== LRRC63, Leucine-rich repeat-containing protein 63, Homo sapiens [Q05C16] ==

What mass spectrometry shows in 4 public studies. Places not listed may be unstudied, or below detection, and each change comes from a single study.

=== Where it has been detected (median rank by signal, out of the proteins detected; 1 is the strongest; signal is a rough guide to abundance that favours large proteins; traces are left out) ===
- IMR-32 cells	no. 1900 of 3200 (1 study)
- MCF-7 cells	no. 4200 of 7400 (1 study)
- SK-N-BE(2) cells	no. 4400 of 7600 (1 study)
- Jurkat cells	no. 5200 of 7500 (1 study)

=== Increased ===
- signet ring carcinoma cells vs non-cancerous epithelial cells [laser-microdissected cells from formalin-fixed prostate tissue of a patient with signet ring cell carcinoma]: 3.2x (n=3)

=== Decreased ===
- 2 days after wounding vs 1 day after wounding [full-thickness skin biopsies from leg wounds of healthy older adults]: 2.3x (n=14)